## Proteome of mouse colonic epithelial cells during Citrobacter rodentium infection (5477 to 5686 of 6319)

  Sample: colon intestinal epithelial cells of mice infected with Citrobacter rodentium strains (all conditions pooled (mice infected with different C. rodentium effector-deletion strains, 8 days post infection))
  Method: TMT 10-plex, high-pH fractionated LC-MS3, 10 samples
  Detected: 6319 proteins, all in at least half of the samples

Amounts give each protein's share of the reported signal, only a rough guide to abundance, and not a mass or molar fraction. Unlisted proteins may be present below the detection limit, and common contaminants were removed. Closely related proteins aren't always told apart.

  aspS (Aspartate--tRNA ligase) [D2TMV5] from Citrobacter rodentium [14 ppm]
  Sdf2 (Stromal cell-derived factor 2) [Q9DCT5] [14 ppm]
  Homer1 (Homer protein homolog 1) [Q9Z2Y3] [14 ppm]
  Lrp10 (Low-density lipoprotein receptor-related protein 10) [Q7TQH7] [14 ppm]
  Taf3 (Transcription initiation factor TFIID subunit 3) [Q5HZG4] [14 ppm]
  Cdyl (Chromodomain Y-like protein) [Q9WTK2] [14 ppm]
  Clk3 (Dual specificity protein kinase CLK3) [O35492] [14 ppm]
  Vps16 (Vacuolar protein sorting-associated protein 16 homolog) [Q920Q4] [14 ppm]
  Mms19 (MMS19 nucleotide excision repair protein homolog) [Q9D071] [14 ppm]
  Oga (Protein O-GlcNAcase) [Q9EQQ9] [14 ppm]
  Abca1 (Phospholipid-transporting ATPase ABCA1) [P41233] [14 ppm]
  Phax (Phosphorylated adapter RNA export protein) [Q9JJT9] [14 ppm]
  Mpp1 (55 kDa erythrocyte membrane protein) [P70290] [14 ppm]
  Itgam (Integrin alpha-M) [P05555] [14 ppm]
  Rab31 (Ras-related protein Rab-31) [Q921E2] [14 ppm]
  Nae1 (NEDD8-activating enzyme E1 regulatory subunit) [Q8VBW6] [14 ppm]
  Anapc5 (Anaphase-promoting complex subunit 5) [Q8BTZ4] [14 ppm]
  Gjb3 (Gap junction beta-3 protein) [P28231] [14 ppm]
  rplP (50S ribosomal protein L16) [D2TMJ0] from Citrobacter rodentium [14 ppm]
  Tmem106a (Transmembrane protein 106A) [Q8VC04] [14 ppm]
  Heatr6 (HEAT repeat-containing protein 6) [Q6P1G0] [14 ppm]
  Cops5 (COP9 signalosome complex subunit 5) [O35864] [14 ppm]
  Slc28a3 (Solute carrier family 28 member 3) [Q9ERH8] [14 ppm]
  Kctd5 (BTB/POZ domain-containing protein KCTD5) [Q8VC57] [14 ppm]
  rraA (Regulator of ribonuclease activity A) [D2TU55] from Citrobacter rodentium [14 ppm]
  Rsrp1 (Arginine/serine-rich protein 1) [Q3UC65] [14 ppm]
  Smarcad1 (SWI/SNF-related matrix-associated actin-dependent regulator of chromatin subfamily A containing DEAD/H box 1) [Q04692] [14 ppm]
  Ncaph2 (Condensin-2 complex subunit H2) [Q8BSP2] [14 ppm]
  Ciapin1 (Anamorsin) [Q8WTY4] [14 ppm]
  Srm (Spermidine synthase) [Q64674] [14 ppm]
  Dpysl3 (Dihydropyrimidinase-related protein 3) [Q62188] [14 ppm]
  ompT (Protease 7) [D2TNS3] from Citrobacter rodentium [14 ppm]
  Ccl28 (C-C motif chemokine 28) [Q9JIL2] [14 ppm]
  minD (Site-determining protein) [D2TM17] from Citrobacter rodentium [14 ppm]
  Rasa4 (Ras GTPase-activating protein 4) [Q6PFQ7] [13 ppm]
  Bgn (Biglycan) [P28653] [13 ppm]
  Slc35f2 (Solute carrier family 35 member F2) [Q7TML3] [13 ppm]
  Tnks (Poly [ADP-ribose] polymerase tankyrase-1) [Q6PFX9] [13 ppm]
  Abcc10 (ATP-binding cassette sub-family C member 10) [Q8R4P9] [13 ppm]
  Prpf39 (Pre-mRNA-processing factor 39) [Q8K2Z2] [13 ppm]
  Pllp (Plasmolipin) [Q9DCU2] [13 ppm]
  Prelid2 (PRELI domain-containing protein 2) [Q0VBB0] [13 ppm]
  rpmA (50S ribosomal protein L27) [D2TP97] from Citrobacter rodentium [13 ppm]
  Polr3d (DNA-directed RNA polymerase III subunit RPC4) [Q91WD1] [13 ppm]
  Znhit6 (Box C/D snoRNA protein 1) [Q3UFB2] [13 ppm]
  Suv39h1 (Histone-lysine N-methyltransferase SUV39H1) [O54864] [13 ppm]
  Map3k2 (Mitogen-activated protein kinase kinase kinase 2) [Q61083] [13 ppm]
  Fam135a (Protein FAM135A) [Q6NS59] [13 ppm]
  Lyz2 (Lysozyme C-2) [P08905] [13 ppm]
  Akt1s1 (Proline-rich AKT1 substrate 1) [Q9D1F4] [13 ppm]
  Prdm10 (PR domain zinc finger protein 10) [Q3UTQ7] [13 ppm]
  Gsdmc3 (Gasdermin-C3) [Q8CB12] [13 ppm]
  Mtfr1 (Mitochondrial fission regulator 1) [Q99MB2] [13 ppm]
  ROD_10531 (Probable transcriptional regulatory protein ROD_10531) [D2TT16] from Citrobacter rodentium [13 ppm]
  pgm (Phosphoglucomutase) [D2TNK0] from Citrobacter rodentium [13 ppm]
  grpE (Protein GrpE) [D2TUN7] from Citrobacter rodentium [13 ppm]
  Unc13d (Protein unc-13 homolog D) [B2RUP2] [13 ppm]
  B3GNT2 (N-acetyllactosaminide beta-1,3-N-acetylglucosaminyltransferase 2) [Q9Z222] [13 ppm]
  Sult2b1 (Sulfotransferase 2B1) [O35400] [13 ppm]
  rho (Transcription termination factor Rho) [D2TH62] from Citrobacter rodentium [13 ppm]
  Wdr44 (WD repeat-containing protein 44) [Q6NVE8] [13 ppm]
  hemY (Porphyrin biosynthetic protein) [D2TV28] from Citrobacter rodentium [13 ppm]
  Stat6 (Signal transducer and transcription activator 6) [P52633] [13 ppm]
  purM (Phosphoribosylformylglycinamidine cyclo-ligase) [D2TTC6] from Citrobacter rodentium [13 ppm]
  ROD_47891 (Putative membrane protein) [D2TR02] from Citrobacter rodentium [13 ppm]
  Wdr76 (WD repeat-containing protein 76) [A6PWY4] [13 ppm]
  Rc3h1 (Roquin-1) [Q4VGL6] [13 ppm]
  Ciao2b (Cytosolic iron-sulfur assembly component 2B) [Q9D187] [13 ppm]
  Top1mt (DNA topoisomerase I, mitochondrial) [Q8R4U6] [13 ppm]
  Cep57 (Centrosomal protein of 57 kDa) [Q8CEE0] [13 ppm]
  ppc (Phosphoenolpyruvate carboxylase) [D2TTJ4] from Citrobacter rodentium [13 ppm]
  Arpc1a (Actin-related protein 2/3 complex subunit 1A) [Q9R0Q6] [13 ppm]
  Cdkn2aipnl (CDKN2AIP N-terminal-like protein) [Q9D211] [13 ppm]
  Q8VE95 (UPF0598 protein C8orf82 homolog) [13 ppm]
  Ppfia3 (Liprin-alpha-3) [P60469] [13 ppm]
  Slc6a9 (Sodium- and chloride-dependent glycine transporter 1) [P28571] [13 ppm]
  Tlcd3a (TLC domain-containing protein 3A) [Q5ND56] [13 ppm]
  Mlph (Melanophilin) [Q91V27] [13 ppm]
  Msl1 (Male-specific lethal 1 homolog) [Q6PDM1] [13 ppm]
  Derl2 (Derlin-2) [Q8BNI4] [13 ppm]
  Gpalpp1 (GPALPP motifs-containing protein 1) [Q69ZC8] [13 ppm]
  Gnao1 (Guanine nucleotide-binding protein G(o) subunit alpha) [P18872] [13 ppm]
  Ranbp9 (Ran-binding protein 9) [P69566] [13 ppm]
  Orc2 (Origin recognition complex subunit 2) [Q60862] [13 ppm]
  Plekhf2 (Pleckstrin homology domain-containing family F member 2) [Q91WB4] [13 ppm]
  Smim15 (Small integral membrane protein 15) [Q3UTD9] [13 ppm]
  Znf771 (Zinc finger protein 771) [Q8BJ90] [13 ppm]
  recA (Protein RecA) [D2TLF9] from Citrobacter rodentium [13 ppm]
  Sgo2a (Shugoshin 2A) [Q7TSY8] [13 ppm]
  Gpt (Alanine aminotransferase 1) [Q8QZR5] [13 ppm]
  U2af1l4 (Splicing factor U2AF 26 kDa subunit) [Q8BGJ9] [13 ppm]
  Amot (Angiomotin) [Q8VHG2] [13 ppm]
  Adgrl2 (Adhesion G protein-coupled receptor L2) [Q8JZZ7] [13 ppm]
  rplT (50S ribosomal protein L20) [D2TGU0] from Citrobacter rodentium [13 ppm]
  Ncapg2 (Condensin-2 complex subunit G2) [Q6DFV1] [13 ppm]
  Gemin2 (Gem-associated protein 2) [Q9CQQ4] [13 ppm]
  Acvr1b (Activin receptor type-1B) [Q61271] [13 ppm]
  Mtg1 (Mitochondrial ribosome-associated GTPase 1) [Q8R2R6] [13 ppm]
  Rabif (Guanine nucleotide exchange factor MSS4) [Q91X96] [13 ppm]
  Tfcp2l1 (Transcription factor CP2-like protein 1) [Q3UNW5] [13 ppm]
  Rsbn1 (Lysine-specific demethylase 9) [Q80T69] [13 ppm]
  Aff1 (AF4/FMR2 family member 1) [O88573] [13 ppm]
  Lats1 (Serine/threonine-protein kinase LATS1) [Q8BYR2] [13 ppm]
  Cavin3 (Caveolae-associated protein 3) [Q91VJ2] [13 ppm]
  Lin37 (Protein lin-37 homolog) [Q9D8N6] [13 ppm]
  Sharpin (Sharpin) [Q91WA6] [13 ppm]
  nifU (Iron-sulfur cluster assembly scaffold protein IscU) [D2TTY5] from Citrobacter rodentium [13 ppm]
  Sgk2 (Serine/threonine-protein kinase Sgk2) [Q9QZS5] [13 ppm]
  Ckap2 (Cytoskeleton-associated protein 2) [Q3V1H1] [13 ppm]
  eda (KHG/KDPG aldolase [includes: 4-hydroxy-2-oxoglutarate aldolase 2 dehydro-3-deoxy-phosphogluconate aldolase]) [D2TMT8] from Citrobacter rodentium [13 ppm]
  Tbc1d17 (TBC1 domain family member 17) [Q8BYH7] [13 ppm]
  Plpp5 (Phospholipid phosphatase 5) [Q3UMZ3] [13 ppm]
  Polr1c (DNA-directed RNA polymerases I and III subunit RPAC1) [P52432] [12 ppm]
  Jmjd1c (Probable JmjC domain-containing histone demethylation protein 2C) [Q69ZK6] [12 ppm]
  Ctif (CBP80/20-dependent translation initiation factor) [Q6PEE2] [12 ppm]
  glmS (Glutamine--fructose-6-phosphate aminotransferase [isomerizing]) [D2THA9] from Citrobacter rodentium [12 ppm]
  Vsig2 (V-set and immunoglobulin domain-containing protein 2) [Q9Z109] [12 ppm]
  aroK (Shikimate kinase 1) [D2TLP8] from Citrobacter rodentium [12 ppm]
  Reps2 (RalBP1-associated Eps domain-containing protein 2) [Q80XA6] [12 ppm]
  Mbl2 (Mannose-binding protein C) [P41317] [12 ppm]
  Zmym3 (Zinc finger MYM-type protein 3) [Q9JLM4] [12 ppm]
  metG (Methionine--tRNA ligase) [D2TQQ2] from Citrobacter rodentium [12 ppm]
  ROD_26961 (UPF0304 protein ROD_26961) [D2TH33] from Citrobacter rodentium [12 ppm]
  H2bc21 (Histone H2B type 2-E) [Q64524] [12 ppm]
  Slx9 (Ribosome biogenesis protein SLX9 homolog) [P58468] [12 ppm]
  Ghdc (GH3 domain-containing protein) [Q99J23] [12 ppm]
  Fam185a (Protein FAM185A) [Q7TPD2] [12 ppm]
  Letmd1 (LETM1 domain-containing protein 1) [Q924L1] [12 ppm]
  Galc (Galactocerebrosidase) [P54818] [12 ppm]
  Alox15 (Polyunsaturated fatty acid lipoxygenase ALOX15) [P39654] [12 ppm]
  Gde1 (Glycerophosphodiester phosphodiesterase 1) [Q9JL56] [12 ppm]
  Rac2 (Ras-related C3 botulinum toxin substrate 2) [Q05144] [12 ppm]
  Arfip2 (Arfaptin-2) [Q8K221] [12 ppm]
  Sema3b (Semaphorin-3B) [Q62177] [12 ppm]
  Pcif1 (mRNA (2'-O-methyladenosine-N(6)-)-methyltransferase) [P59114] [12 ppm]
  Pde5a (cGMP-specific 3',5'-cyclic phosphodiesterase) [Q8CG03] [12 ppm]
  Sdhaf3 (Succinate dehydrogenase assembly factor 3, mitochondrial) [Q8BQU3] [12 ppm]
  Galm (Galactose mutarotase) [Q8K157] [12 ppm]
  Plekhb2 (Pleckstrin homology domain-containing family B member 2) [Q9QZC7] [12 ppm]
  Elf4 (ETS-related transcription factor Elf-4) [Q9Z2U4] [12 ppm]
  Pheta1 (Sesquipedalian-1) [Q8BH49] [12 ppm]
  Lmod1 (Leiomodin-1) [Q8BVA4] [12 ppm]
  Bap1 (Ubiquitin carboxyl-terminal hydrolase BAP1) [Q99PU7] [12 ppm]
  Sdcbp (Syntenin-1) [O08992] [12 ppm]
  Bicd1 (Protein bicaudal D homolog 1) [Q8BR07] [12 ppm]
  Tmem39b (Transmembrane protein 39B) [Q810L4] [12 ppm]
  qor (Quinone oxidoreductase) [D2TRT6] from Citrobacter rodentium [12 ppm]
  rps16 (30S ribosomal protein S16) [D2TUN3] from Citrobacter rodentium [12 ppm]
  Bcar3 (Breast cancer anti-estrogen resistance protein 3 homolog) [Q9QZK2] [12 ppm]
  Ino80c (INO80 complex subunit C) [Q8BHA0] [12 ppm]
  ROD_33141 (Putative endoribonuclease) [D2TNX5] from Citrobacter rodentium [12 ppm]
  Vps28 (Vacuolar protein sorting-associated protein 28 homolog) [Q9D1C8] [12 ppm]
  Wdr41 (WD repeat-containing protein 41) [Q3UDP0] [12 ppm]
  Ube2q1 (Ubiquitin-conjugating enzyme E2 Q1) [Q7TSS2] [12 ppm]
  Fzd7 (Frizzled-7) [Q61090] [12 ppm]
  nleA (Non-LEE encoded effector A) [Q6T6T6] from Citrobacter rodentium [12 ppm]
  ROD_50251 (Probable Fe(2+)-trafficking protein) [D2TSX6] from Citrobacter rodentium [12 ppm]
  Ctdspl (CTD small phosphatase-like protein) [P58465] [12 ppm]
  Abhd17a (Alpha/beta hydrolase domain-containing protein 17A) [Q99JW1] [12 ppm]
  Mto1 (5-taurinomethyluridine-[tRNA] synthase subunit MTO1, mitochondrial) [Q923Z3] [12 ppm]
  Myo1g (Unconventional myosin-Ig) [Q5SUA5] [12 ppm]
  Q93FL2 (Lipoprotein) from Citrobacter rodentium [12 ppm]
  Xiap (E3 ubiquitin-protein ligase XIAP) [Q60989] [12 ppm]
  Mef2d (Myocyte-specific enhancer factor 2D) [Q63943] [12 ppm]
  Cebpa (CCAAT/enhancer-binding protein alpha) [P53566] [12 ppm]
  Usp53 (Ubiquitin carboxyl-terminal hydrolase 53) [P15975] [12 ppm]
  Mtmr12 (Myotubularin-related protein 12) [Q80TA6] [12 ppm]
  Rbms1 (RNA-binding motif, single-stranded-interacting protein 1) [Q91W59] [12 ppm]
  dacA (Penicillin-binding protein 5 (D-alanyl-D-alanine carboxypeptidase)) [D2TNF6] from Citrobacter rodentium [12 ppm]
  Mterf2 (Transcription termination factor 2, mitochondrial) [Q8BKY8] [12 ppm]
  Patl1 (Protein PAT1 homolog 1) [Q3TC46] [12 ppm]
  A4galt (Lactosylceramide 4-alpha-galactosyltransferase) [Q67BJ4] [12 ppm]
  Enpp5 (Ectonucleotide pyrophosphatase/phosphodiesterase family member 5) [Q9EQG7] [12 ppm]
  Pank3 (Pantothenate kinase 3) [Q8R2W9] [12 ppm]
  Nudcd2 (NudC domain-containing protein 2) [Q9CQ48] [12 ppm]
  Rnf10 (E3 ubiquitin-protein ligase RNF10) [Q3UIW5] [12 ppm]
  Osbpl11 (Oxysterol-binding protein-related protein 11) [Q8CI95] [12 ppm]
  Ndel1 (Nuclear distribution protein nudE-like 1) [Q9ERR1] [12 ppm]
  Nudt4 (Diphosphoinositol polyphosphate phosphohydrolase 2) [Q8R2U6] [12 ppm]
  Asap2 (Arf-GAP with SH3 domain, ANK repeat and PH domain-containing protein 2) [Q7SIG6] [12 ppm]
  Washc1 (WASH complex subunit 1) [Q8VDD8] [12 ppm]
  Elp4 (Elongator complex protein 4) [Q9ER73] [12 ppm]
  Vps41 (Vacuolar protein sorting-associated protein 41 homolog) [Q5KU39] [12 ppm]
  Fbxw11 (F-box/WD repeat-containing protein 11) [Q5SRY7] [12 ppm]
  Thnsl1 (Threonine synthase-like 1) [Q8BH55] [12 ppm]
  Rnf41 (E3 ubiquitin-protein ligase NRDP1) [Q8BH75] [12 ppm]
  Taf8 (Transcription initiation factor TFIID subunit 8) [Q9EQH4] [12 ppm]
  Pten (Phosphatidylinositol 3,4,5-trisphosphate 3-phosphatase and dual-specificity protein phosphatase PTEN) [O08586] [12 ppm]
  Slc25a32 (Solute carrier family 25 member 32) [Q8BMG8] [12 ppm]
  Thbs1 (Thrombospondin-1) [P35441] [11 ppm]
  Czib (CXXC motif containing zinc binding protein) [Q8BHG2] [11 ppm]
  Osgep (tRNA N6-adenosine threonylcarbamoyltransferase) [Q8BWU5] [11 ppm]
  Rnf126 (E3 ubiquitin-protein ligase RNF126) [Q91YL2] [11 ppm]
  Gys1 (Glycogen [starch] synthase, muscle) [Q9Z1E4] [11 ppm]
  Pctp (Phosphatidylcholine transfer protein) [P53808] [11 ppm]
  Homer2 (Homer protein homolog 2) [Q9QWW1] [11 ppm]
  Dcxr (L-xylulose reductase) [Q91X52] [11 ppm]
  Wdr13 (WD repeat-containing protein 13) [Q91V09] [11 ppm]
  Cnot4 (CCR4-NOT transcription complex subunit 4) [Q8BT14] [11 ppm]
  F2 (Prothrombin) [P19221] [11 ppm]
  Bnip3l (BCL2/adenovirus E1B 19 kDa protein-interacting protein 3-like) [Q9Z2F7] [11 ppm]
  Q8K207 (Uncharacterized protein C1orf21 homolog) [11 ppm]
  nuoF (NADH-quinone oxidoreductase subunit F) [D2TH23] from Citrobacter rodentium [11 ppm]
  nrdA (Ribonucleoside-diphosphate reductase) [D2TSD5] from Citrobacter rodentium [11 ppm]
  Sirt6 (NAD-dependent protein deacylase sirtuin-6) [P59941] [11 ppm]
  hflC (Protein HflC) [D2TN12] from Citrobacter rodentium [11 ppm]
  Dvl3 (Segment polarity protein dishevelled homolog DVL-3) [Q61062] [11 ppm]
  Traf7 (E3 ubiquitin-protein ligase TRAF7) [Q922B6] [11 ppm]
  Ralbp1 (RalA-binding protein 1) [Q62172] [11 ppm]
  Bcor (BCL-6 corepressor) [Q8CGN4] [11 ppm]